Coq10a – Coenzyme Q10A in Mus musculus

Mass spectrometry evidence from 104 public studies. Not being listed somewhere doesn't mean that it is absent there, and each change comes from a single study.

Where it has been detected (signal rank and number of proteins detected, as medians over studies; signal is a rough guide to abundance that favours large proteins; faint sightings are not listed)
* right ventricle	#400 of 4900 (3 studies, 380 to 690)
* left ventricle	#400 of 4800 (3 studies, 340 to 650)
* soleus muscle	#550 of 5000 (3 studies, 500 to 1600)
* heart	#530 of 3600 (25 studies, middle half 460 to 730)
* kidney tubules	#750 of 6100 (2 studies, 640 to 860)
* gastrocnemius muscle	#660 of 4700 (2 studies, 590 to 740)
* tibialis anterior muscle	#550 of 2500 (2 studies, 380 to 720)
* skeletal muscle fibers	#520 of 1800 (1 study)
* quadriceps muscle	#730 of 3100 (3 studies, 620 to 980)
* heart infarct border zone	#850 of 2900 (1 study)
* left atrium	#1200 of 5500 (1 study)
* adipose tissue	#1400 of 6500 (1 study)
* muscle	#1000 of 3500 (1 study)
* skeletal muscle	#1100 of 3600 (9 studies, middle half 710 to 1500)
* brown adipose tissue	#1100 of 2600 (5 studies, 720 to 1200)
* thoracic aorta	#2100 of 7900 (1 study)
* type II pneumocytes	#980 of 1600 (1 study)
* right atrium	#1800 of 5500 (1 study)
* triceps brachii muscle	#1100 of 2000 (1 study)
* nucleus accumbens	#2300 of 5400 (1 study)
* cortex	#2600 of 6700 (1 study)
* kidney glomerulus	#3400 of 8800 (1 study)
* stomach	#3200 of 7400 (2 studies, 2600 to 3800)
* lung	#3300 of 7400 (4 studies, 2900 to 4600)
* kidney	#3400 of 7900 (3 studies, 3200 to 3400)
* aorta	#2800 of 4800 (1 study)
* hippocampus	#3300 of 6800 (7 studies, 2300 to 5200)
* brain	#3600 of 7400 (7 studies, 3500 to 4600)
* subcutaneous white adipose tissue	#3300 of 6100 (1 study)
* cerebral cortex	#4200 of 7800 (2 studies, 3600 to 4700)
* cerebellum	#4000 of 6900 (1 study)
* gonadal adipose tissue	#3900 of 6400 (1 study)
* peritoneal macrophages	#4000 of 6800 (1 study)
* hippocampal neurons	#4400 of 8000 (1 study)
* liver	#4400 of 7600 (10 studies, middle half 3600 to 4700)
* hypothalamus	#4100 of 6600 (2 studies, 3700 to 4500)
* astrocytes	#4100 of 6200 (1 study)
* brain endothelial cells	#4500 of 7200 (1 study)
* thalamus	#5000 of 8800 (1 study)
* hepatocytes	#4500 of 7100 (2 studies)
* microglia	#4300 of 6200 (1 study)
* bone marrow	#4900 of 7600 (2 studies, 4300 to 5400)
* striatum	#5200 of 7800 (1 study)
* glomeruli	#5800 of 9700 (1 study)
* gonadal white adipocytes	#5100 of 7600 (1 study)
* hepatoma cells	#5900 of 8600 (1 study)
* primary neurons	#6200 of 9200 (1 study)

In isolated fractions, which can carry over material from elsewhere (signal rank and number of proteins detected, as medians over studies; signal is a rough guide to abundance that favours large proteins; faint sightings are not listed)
* brown adipose tissue, mitochondria	#330 of 4300 (1 study)
* heart, membranes	#260 of 2700 (1 study)
* skeletal muscle, mitochondria	#220 of 1000 (1 study)
* heart, mitochondria	#230 of 1100 (6 studies, 120 to 340)
* heart left ventricle, soluble fraction	#500 of 3800 (1 study)
* skeletal muscle, insoluble fraction	#480 of 1800 (1 study)
* skeletal muscle, soluble fraction	#640 of 3100 (1 study)
* hippocampus, synaptosomes	#2400 of 8100 (1 study)

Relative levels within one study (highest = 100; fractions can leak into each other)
* left ventricle 100, right ventricle 88, left atrium 24, right atrium 17
* kidney 100, liver 58, brain 52
* heart 100, skeletal muscle 34, stomach 13, brain 10, down to liver 4

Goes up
* 4 weeks vs 1 week of age, in brain of C57BL/6J mice: 1.7x (n=9)
* 12 weeks high-fat diet vs chow diet, in wild type, in brown adipose tissue of mice: 1.5x (n=4)
* 4 weeks vs 1 week of age, in kidney of C57BL/6J mice: 5.6x (n=10)

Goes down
* germline Ucp1 knockout vs wild type, in brown adipose tissue of adult mice: 1.6x (n=8)
* CrAT and Sirt3 double knockout vs double floxed control, in heart tissue of adult mice: 3.5x (n=2)
* Ssbp1 knockout vs control, in ultrapure mitochondria isolated from hearts of 11-week-old mice: 2.2x (n=5)
* Ssbp1 knockout vs control, in ultrapure mitochondria isolated from hearts of 17-week-old mice: 4x (n=5)
* heterozygous Chchd10 mutant knock-in vs wild type, in heart tissue of mice: 2.7x (n=4)
* Polrmt knockout vs control, in Percoll-purified mitochondria from hearts of mice: 2.2x (n=9)
* Tfam knockout vs control, in Percoll-purified mitochondria from hearts of mice: 4.6x (n=2)
* Mterf4 knockout vs control, in Percoll-purified mitochondria from hearts of mice: 6.1x (n=4)
* Lrpprc knockout vs control, in Percoll-purified mitochondria from hearts of mice: 4.4x (n=3)
* Lrpprc knockout vs control at 7 weeks of age, in Percoll-purified mitochondria from hearts of mice: 1.5x (n=4)
* Barth syndrome model vs wild type, both given solvent, in heart tissue of mice: 4.6x (n=3)
* AAV wild-type Rbm20 vs PBS, in wild-type mice, in hearts of mice: 1.9x (n=4)
* Rbm20-R636Q homozygous (DCM) vs wild type, both given PBS, in hearts of mice: 1.7x (n=4)
* Taz knockout vs wild type, both on regular chow, in heart of mice fed regular chow or nicotinamide riboside chow: 3x (n=6)
* Rbm20 P635L knock-in vs wild type, in NP-40 soluble fraction of left ventricles of 14-17 week old mice: 1.6x (n=6)
* Rbm20 R636Q knock-in vs wild type, in NP-40 soluble fraction of left ventricles of 14-17 week old mice: 1.7x (n=6)
* high-fat diet, L-NAME and chronic hypoxia vs standard chow diet, in left ventricle of adult mice: 1.7x (n=5)
* chronic hypoxia added to high-fat diet and L-NAME vs high-fat diet and L-NAME alone, in left ventricle of adult mice: 1.5x (n=5)
* bleomycin-induced fibrosis at day 28 vs healthy day 0, in lung tissue of mice: 1.7x (n=4)
* high-fat diet, L-NAME and chronic hypoxia vs standard chow diet, in right ventricle of adult mice: 1.9x (n=4)
* chronic hypoxia vs standard chow diet (normoxia), in right ventricle of adult mice: 2x (n=4)
* chronic hypoxia added to high-fat diet and L-NAME vs high-fat diet and L-NAME alone, in right ventricle of adult mice: 1.9x (n=5)

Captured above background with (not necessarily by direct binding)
* Tfam-FLAG vs wild-type anti-FLAG pull-down, high-salt buffer, in anti-FLAG pull-downs from crude mitochondria of heart of 13-week-old mice: quantified only in FLAG high salt (n=4)

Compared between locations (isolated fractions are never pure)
* kidney vs brain, in Mus musculus: 1.9x higher (n=2)
* left atrium vs left ventricle, in heart tissue of mice: 3.2x lower (n=3)
* right atrium vs right ventricle, in heart tissue of mice: 5.3x lower (n=3)